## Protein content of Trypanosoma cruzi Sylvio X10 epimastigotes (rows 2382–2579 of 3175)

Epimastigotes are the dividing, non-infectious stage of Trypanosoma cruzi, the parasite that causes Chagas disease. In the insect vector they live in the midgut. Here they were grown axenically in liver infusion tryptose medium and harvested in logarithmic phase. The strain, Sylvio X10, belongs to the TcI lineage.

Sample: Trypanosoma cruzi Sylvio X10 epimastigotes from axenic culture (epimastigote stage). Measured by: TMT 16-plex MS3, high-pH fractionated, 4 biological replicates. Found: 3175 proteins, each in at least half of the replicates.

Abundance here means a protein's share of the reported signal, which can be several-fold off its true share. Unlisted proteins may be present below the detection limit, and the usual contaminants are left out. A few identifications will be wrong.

- C4B63_442g10 Cilia- and flagella-associated protein 299  50 ppm
- C4B63_120g70 Putative Peptide chain release factor 1, mitochondrial  50 ppm
- C4B63_48g28 Geranylgeranyl transferase type-2 subunit alpha  50 ppm
- TCDM_02425 1,2-Dihydroxy-3-keto-5-methylthiopentene dioxygenase  50 ppm
- MOQ_006546 Enkurin domain-containing protein  50 ppm
- C4B63_9g490 Putative aquaporin-like protein  50 ppm
- C4B63_47g33 Malate dehydrogenase  50 ppm
- TCDM_07242 Uncharacterized protein  49 ppm
- TCDM_01282 Glucosidase 2 subunit beta  49 ppm
- C4B63_293g3 Uncharacterized protein  49 ppm
- Tc00.1047053506885.390 AMP deaminase  49 ppm
- TCDM_03043 Nucleoporin (NUP54/57)  49 ppm
- C4B63_6g263 Putative membrane-bound acid phosphatase  49 ppm
- C4B63_227g5 Transmembrane protein  49 ppm
- Tc00.1047053503669.20 Uncharacterized protein  49 ppm
- TCDM_00949 Trans-sialidase  49 ppm
- TCDM_05268 Uncharacterized protein  49 ppm
- C3747_41g83 Eukaryotic translation initiation factor 4E-4  48 ppm
- C4B63_9g323 Uncharacterized protein  48 ppm
- TCDM_06535 Uncharacterized protein  48 ppm
- C4B63_12g219 AP complex subunit beta  48 ppm
- C3747_41g311 Uncharacterized protein  48 ppm
- TCDM_00053 Uncharacterized protein  48 ppm
- C4B63_186g10 Putative G5-interacting protein  48 ppm
- Tc00.1047053503999.70 Ras-family member, GTP-binding protein, putative  48 ppm
- C4B63_29g6 Methyltransferase domain-containing protein  48 ppm
- ECC02_001271 Fumarylacetoacetase-like C-terminal domain-containing protein  48 ppm
- C3747_43g82 DUF2779 domain-containing protein  48 ppm
- C4B63_112g17 FIST domain-containing protein  48 ppm
- Tc00.1047053510885.30 Uncharacterized protein  48 ppm
- TCDM_04417 SB domain-containing protein  48 ppm
- Tc00.1047053508355.10 Uncharacterized protein  48 ppm
- C4B63_19g114 COP9 signalosome complex subunit 7  48 ppm
- C4B63_48g103 CCAAT-binding factor domain-containing protein  48 ppm
- C3747_111g160 LIM zinc-binding domain-containing protein  48 ppm
- C4B63_12g196 Uncharacterized protein  48 ppm
- Tc00.1047053507209.10 Small nuclear ribonucleoprotein protein, putative  48 ppm
- C4B63_26g250 Uncharacterized protein  48 ppm
- C4B63_13g143 Uncharacterized protein  47 ppm
- TCDM_06623 Flap endonuclease 1  47 ppm
- ECC02_005270 tRNA(Phe) (4-demethylwyosine(37)-C(7)) aminocarboxypropyltransferase  47 ppm
- TCDM_09596 Calpain catalytic domain-containing protein  47 ppm
- MOQ_001311 Haloacid dehalogenase-like hydrolase, putative  47 ppm
- TCDM_04763 Centrosomal protein POC5  47 ppm
- C3747_69g217 Putative dynein light chain  47 ppm
- C4B63_27g208 RING-type domain-containing protein  47 ppm
- TCDM_14097 EF-hand domain-containing protein  47 ppm
- C4B63_39g354 EF-hand domain-containing protein  47 ppm
- Tc00.1047053507035.120 Uncharacterized protein  47 ppm
- TCDM_01629 Peroxisomal targeting signal type 2 receptor  47 ppm
- C4B63_249g22 Putative dihydrolipoamide dehydrogenase  47 ppm
- C3747_48g26 Phospholipid-transporting ATPase  47 ppm
- C3747_24g19 tRNA-dihydrouridine(47) synthase  47 ppm
- C3747_28g332 Uncharacterized protein  47 ppm
- TCDM_14394 Tim10-like domain-containing protein  47 ppm
- C3747_116g5 Uncharacterized protein  47 ppm
- C3747_107g50 Putative retrotransposon hot spot (RHS) protein  46 ppm
- C3747_103g77 Putative Thioesterase superfamily  46 ppm
- Tc00.1047053455721.9 Cytochrome c oxidase subunit 10, putative  46 ppm
- Tc00.1047053511725.174 Sm protein G  46 ppm
- MOQ_000479 inositol-polyphosphate 5-phosphatase  46 ppm
- C4B63_38g74 Elongin-C  46 ppm
- Tc00.1047053511807.60 Uncharacterized protein  46 ppm
- Tc00.1047053506195.160 DUF1935 domain-containing protein  46 ppm
- C4B63_70g114 Uncharacterized protein  46 ppm
- TCDM_08070 Iron-sulfur assembly protein 1  46 ppm
- Tc00.1047053503459.10 Sperm microtubule inner protein 1 C-terminal domain-containing protein  46 ppm
- C4B63_80g16 Uncharacterized protein  46 ppm
- C4B63_2g355 Nuclear protein  46 ppm
- Tc00.1047053510911.50 Glycine cleavage system P protein  46 ppm
- C4B63_187g30 Kinase binding protein CGI-121  46 ppm
- TCDM_09858 Mitogen-activated protein kinase  46 ppm
- C4B63_2g2395c DNA-directed RNA polymerase RBP11-like dimerisation domain-containing protein  46 ppm
- C4B63_46g51 Transmembrane 9 superfamily member  46 ppm
- C4B63_58g51 ATP pyrophosphate-lyase  46 ppm
- C3747_25g24 asparagine--tRNA ligase  45 ppm
- C3747_2g628 Outer arm dynein light chain 7  45 ppm
- C3747_202g17 Putative translation initiation factor EIF-2b alpha subunit  45 ppm
- C4B63_48g140 Leucine-rich repeat protein (LRRP)  45 ppm
- C4B63_34g366 Uncharacterized protein  45 ppm
- C4B63_49g116 Mitochondrial import receptor subunit  45 ppm
- C3747_470g2 Dynein axonemal intermediate chain 4  45 ppm
- C4B63_18g1144c Succinate dehydrogenase cytochrome B subunit  45 ppm
- MOQ_004387 PRP8 protein  45 ppm
- C4B63_40g98 Uncharacterized protein  45 ppm
- ECC02_008200 Non-specific serine/threonine protein kinase  45 ppm
- C4B63_4g560 Putative cation transporter  45 ppm
- C4B63_8g557 Uncharacterized protein  45 ppm
- Tc00.1047053510301.40 Uncharacterized protein  45 ppm
- TCDM_07765 non-specific serine/threonine protein kinase  45 ppm
- MOQ_007596 Uncharacterized protein  45 ppm
- TCDM_07457 ATP-grasp domain-containing protein  45 ppm
- C4B63_47g83 Putative nuclear cap binding complex subunit CBP110  45 ppm
- C4B63_4g1393c U1-type domain-containing protein  45 ppm
- Tc00.1047053510381.20 ABC transporter, putative  45 ppm
- C3747_22g57 IQ and ubiquitin-like domain-containing protein  44 ppm
- C4B63_4g513 Target of rapamycin complex subunit LST8  44 ppm
- TCDM_10373 Chromosome partition protein Smc  44 ppm
- TCDM_07383 Uncharacterized protein  44 ppm
- Tc00.1047053506693.50 Uncharacterized protein  44 ppm
- C4B63_2g43 Short-chain dehydrogenase  44 ppm
- TCDM_03071 Uncharacterized protein  44 ppm
- C4B63_2g410 Uncharacterized protein  44 ppm
- C4B63_28g48 Putative transcription elongation factor  44 ppm
- C4B63_45g202 Leishmanolysin-like peptidase  44 ppm
- C3747_139g58 Putative malonyl-CoA decarboxylase, mitochondrial  44 ppm
- C4B63_127g27 Cilia- and flagella-associated protein 43  44 ppm
- C3747_57g66 Putative Mitochondrial ribosomal protein S18  44 ppm
- Tc00.1047053511727.50 Uncharacterized protein  43 ppm
- C4B63_23g191 EF-hand domain-containing protein  43 ppm
- ECC02_009347 RNA polymerases N / 8 kDa subunit  43 ppm
- TCDM_02125 MINDY deubiquitinase domain-containing protein  43 ppm
- Q9UA69 Beta tubulin  43 ppm
- Tc00.1047053511733.120 Fas-binding factor 1 C-terminal domain-containing protein  43 ppm
- Tc00.1047053508567.49 Uncharacterized protein  43 ppm
- C4B63_6g500 Putative dynein heavy chain  43 ppm
- TCDM_06051 Uncharacterized protein  43 ppm
- TCDM_03061 COX assembly mitochondrial protein  43 ppm
- C3747_113g88 Leucine-rich repeat, ribonuclease inhibitor subtype domain-containing protein  43 ppm
- TCDM_03646 Vacuolar ATP synthase subunit d  43 ppm
- TCDM_04803 Abnormal spindle-like microcephaly-associated protein ASH domain-containing protein  43 ppm
- C4B63_259g9 Putative Ran-binding protein  43 ppm
- TCDM_02388 Mucin TcMUCII  43 ppm
- Tc00.1047053511469.100 3-methyl-2-oxobutanoate dehydrogenase (2-methylpropanoyl-transferring)  43 ppm
- TCDM_14502 Kinetoplast DNA-associated protein  43 ppm
- C3747_10g433 DNA-directed RNA polymerases I, II, and III subunit RPABC3  43 ppm
- C3747_83g82 Uncharacterized protein  43 ppm
- TCDM_03548 RanBP2-type domain-containing protein  43 ppm
- C4B63_1g51 Bromo domain-containing protein  42 ppm
- TCDM_02056 Uncharacterized protein  42 ppm
- Tc00.1047053510729.90 Protein FAM184A/B N-terminal domain-containing protein  42 ppm
- MOQ_004735 Kinesin, putative  42 ppm
- MOQ_003361 IFT81 calponin homology domain-containing protein  42 ppm
- C4B63_30g225 t-SNARE coiled-coil homology domain-containing protein  42 ppm
- TCDM_10531 p-nitrophenylphosphatase  42 ppm
- Tc00.1047053509051.20 Amastin, putative  42 ppm
- C4B63_133g50 Flagellar Member 3  42 ppm
- Tc00.1047053508153.454 Uncharacterized protein  42 ppm
- Tc00.1047053503715.30 Small GTP-binding protein Rab1, putative  42 ppm
- C4B63_43g168 Uncharacterized protein  42 ppm
- C3747_35g254 FCP1 homology domain-containing protein  42 ppm
- Tc00.1047053506727.80 Guanine nucleotide-binding protein subunit beta-like protein  42 ppm
- C4B63_12g318 BSD domain-containing protein  42 ppm
- TCDM_07828 Topoisomerase I C-terminal domain-containing protein  42 ppm
- Tc00.1047053504147.160 ADP-ribosylation factor-like protein, putative  42 ppm
- TCDM_13909 peptidylprolyl isomerase  41 ppm
- C4B63_12g158 Nodulin-like domain-containing protein  41 ppm
- C4B63_45g121 Putative 6-phosphofructo-2-kinase/fructose-2,6-biphosphatase  41 ppm
- C3747_147g87 Conserved oligomeric Golgi complex subunit 8  41 ppm
- TCDM_00877 E3 ubiquitin-protein ligase listerin  41 ppm
- C3747_71g13 Putative poly(A)-specific ribonuclease PARN  41 ppm
- C4B63_16g272 Centrosomal protein of 162 kDa  41 ppm
- TCDM_08777 Kinesin-like protein  41 ppm
- C4B63_9g395 Flagellar attachment zone protein 1 conserved domain-containing protein  41 ppm
- C4B63_212g15 PDZ domain-containing protein  41 ppm
- TCDM_10292 fructose-bisphosphatase  41 ppm
- TCDM_08267 Importin N-terminal domain-containing protein  41 ppm
- C4B63_9g456 Putative AMP deaminase  41 ppm
- C3747_488g5 Uncharacterized protein  41 ppm
- C4B63_101g13 Uncharacterized protein  41 ppm
- C4B63_4g229 Uncharacterized protein  41 ppm
- Tc00.1047053508811.30 Uncharacterized protein  41 ppm
- C4B63_104g57 Hexosyltransferase  41 ppm
- C4B63_7g306 Putative cleavage and polyadenylation specificity factor  41 ppm
- C4B63_51g115 Peptidase M24 domain-containing protein  41 ppm
- TCDM_07523 Uncharacterized protein  41 ppm
- TCDM_06318 Nudix hydrolase domain-containing protein  41 ppm
- C3747_33g165 Leishmanolysin-like peptidase  40 ppm
- ECC02_004886 VPS37 C-terminal domain-containing protein  40 ppm
- MOQ_001111 Peptidase S54 rhomboid domain-containing protein  40 ppm
- Tc00.1047053509791.160 Nucleoporin  40 ppm
- MOQ_001339 Protein kinase domain-containing protein  40 ppm
- ECC02_001571 AB hydrolase-1 domain-containing protein  40 ppm
- C3747_40g123 Paraflagellar rod protein  40 ppm
- Tc00.1047053508625.150 L-ribulokinase, putative  40 ppm
- TCDM_13904 Uncharacterized protein  40 ppm
- TCDM_00895 Cap-specific mRNA (nucleoside-2'-O-)-methyltransferase  40 ppm
- C4B63_58g144 Tetratricopeptide repeat protein  40 ppm
- C4B63_27g229 Cyclin 1  40 ppm
- ECC02_006157 Phosphatidylinositol 4-phosphate 5-kinase  40 ppm
- TCDM_02529 Rab-GAP TBC domain-containing protein  40 ppm
- C3747_9g373 CCAAT-binding factor domain-containing protein  40 ppm
- C3747_193g39 Cyclic nucleotide-binding domain-containing protein  40 ppm
- TCDM_13772 Uncharacterized protein  40 ppm
- MOQ_007844 Polyribonucleotide 5'-hydroxyl-kinase Clp1 P-loop domain-containing protein  40 ppm
- TCDM_04074 Gamma-soluble NSF attachment protein  40 ppm
- C3747_23g134 Uncharacterized protein  40 ppm
- TCDM_08233 Uncharacterized protein  40 ppm
- Tc00.1047053504157.70 GRIP domain-containing protein  40 ppm
- AdK5 Adenylate kinase 5  40 ppm
- Tc00.1047053511517.60 formate--tetrahydrofolate ligase  40 ppm
- C4B63_20g158 Putative mitochondrial RNA binding protein  40 ppm
- C3747_1g372 Uncharacterized protein  39 ppm
- C3747_3g98 Uncharacterized protein  39 ppm
- MOQ_008948 Protein kinase, putative  39 ppm
- C3747_108g92 Uncharacterized protein  39 ppm
- ECC02_003292 Clu domain-containing protein  39 ppm
- C4B63_2g70 Uncharacterized protein  39 ppm